# TG 26:1_16:0_20:4

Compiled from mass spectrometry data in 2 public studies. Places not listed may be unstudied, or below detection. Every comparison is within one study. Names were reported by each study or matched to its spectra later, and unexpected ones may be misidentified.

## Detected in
skeletal muscle (Danio rerio)  1 study
superior frontal grey matter (Homo sapiens)  1 study
superior frontal white matter (Homo sapiens)  1 study
superior parietal grey matter (Homo sapiens)  1 study
superior parietal white matter (Homo sapiens)  1 study